== zapE, Cell division protein ZapE in Escherichia coli ==

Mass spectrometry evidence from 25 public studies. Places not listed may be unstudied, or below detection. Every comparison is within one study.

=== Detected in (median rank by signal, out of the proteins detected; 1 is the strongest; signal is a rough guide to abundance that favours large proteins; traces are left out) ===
- cultured cells (Escherichia coli with Piromyces finnis): rank 770 of 1600 (1 study)
- cultured cells (Escherichia coli with Escherichia virus T7): rank 1300 of 2700 (1 study)
- cultured cells: rank 1200 of 2100 (21 studies, middle half 1000 to 1400)
- biofilm: rank 1400 of 2400 (1 study)

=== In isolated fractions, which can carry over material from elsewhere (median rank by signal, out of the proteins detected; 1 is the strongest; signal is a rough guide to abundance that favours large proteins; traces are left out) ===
- cultured cells, protein aggregates: rank 160 of 2400 (1 study)

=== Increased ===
- Escherichia coli K-12 MG1655 cells grown in MOPS glucose minimal medium; aerobic vs anaerobic growth, wild type: 2.1-fold (n=3)
- Escherichia coli K-12 cells growing in LB; 90 min outgrowth vs stationary phase (0 min): 3.1-fold (n=2)
- Escherichia coli K-12 MG1655 cells grown in Gutnick minimal medium and nitrogen-starved for 24 h; hfq deletion vs wild type: 2-fold (n=3)

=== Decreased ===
- Escherichia coli K-12 MG1655 cells grown in Gutnick minimal medium and nitrogen-starved for 24 h; sdsR deletion vs wild type: 1.7-fold (n=3)